Escherichia coli Nucleoid-associated protein YbaB (ybaB)

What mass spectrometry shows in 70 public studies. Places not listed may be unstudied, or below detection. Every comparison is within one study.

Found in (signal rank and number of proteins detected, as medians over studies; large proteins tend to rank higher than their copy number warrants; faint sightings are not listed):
cultured cells (Escherichia coli with Escherichia virus T7)  no. 310 of 2700 (1 study)
cultured cells (Escherichia coli with Escherichia phage hildybeyeler)  no. 430 of 2400 (1 study)
cultured cells  no. 530 of 1700 (58 studies, middle half 400 to 690)
cultured cells (Escherichia coli with Eggerthella lenta)  no. 670 of 1300 (1 study)
cultured cells (Escherichia coli with Piromyces finnis)  no. 790 of 1600 (1 study)
biofilm  no. 1000 of 2100 (2 studies, 580 to 1400)
SNU-C5 cells (Homo sapiens with Escherichia coli)  no. 5100 of 9100 (1 study)

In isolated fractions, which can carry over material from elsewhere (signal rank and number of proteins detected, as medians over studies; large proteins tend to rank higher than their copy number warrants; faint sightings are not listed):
cultured cells, cell surface  no. 79 of 700 (1 study)
culture medium (Escherichia phage lambda with Escherichia coli)  no. 390 of 1500 (1 study)
cultured cells, insoluble fraction  no. 470 of 2000 (2 studies, 420 to 520)

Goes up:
90 min outgrowth vs stationary phase (0 min) — Escherichia coli K-12 cells growing in LB — 5.2× (n=2)
exponential phase vs lag phase — Escherichia coli K-12 DH5α cells grown in M9LB medium — 1.5× (n=3)
corramycin (0.125x MIC) vs DMSO — Escherichia coli ATCC 25922 cells grown in LB to early stationary phase — 1.6× (n=4)
EPEC-0 infection (2 h) vs uninfected — human SNU-C5 colorectal cancer cells — 5.5× (n=2)
EPEC-1 infection (2 h) vs uninfected — human SNU-C5 colorectal cancer cells — 26× (n=2)
EPEC-2 infection (2 h) vs uninfected — human SNU-C5 colorectal cancer cells — 21× (n=2)
EPEC-1 TirAA infection (2 h) vs uninfected — human SNU-C5 colorectal cancer cells — 31× (n=2)

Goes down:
reduced CM-AMP1 (sub-lethal) vs untreated — Escherichia coli K-12 cultures — 1.7× (n=5)
evolved K4Me1 vs K4e parental strain, during mevalonate production — engineered formatotrophic Escherichia coli K4 strains carrying the mevalonate pathway plasmid — 1.5× (n=4)

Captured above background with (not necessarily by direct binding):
RpoB-SPA pull-down vs untagged K12 mock pull-down — anti-FLAG pull-downs from Escherichia coli K12 lysate with TEV elution — 6.7× (n=3, technical repeats)
phosphohistidine analog probe pull-down vs methyl control probe pull-down — photoaffinity probe streptavidin pull-downs from Escherichia coli K-12 lysate — 8.5× (n=3)
DXPS-ABP 1 adduct pull-down vs biotin control — pull-downs from Escherichia coli MG1655 lysate with immobilized DXPS-ABP 1 adducts — 15× (n=3, technical repeats)

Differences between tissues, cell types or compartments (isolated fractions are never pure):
Tris/Triton X-100-soluble fraction vs Tris-soluble fraction — Escherichia coli K-12 MG1655 cells grown in LB to early stationary phase — 2× higher (n=3)
outer membrane vesicles vs parent whole bacteria — Escherichia coli cultured cells — 5.7× higher (n=3)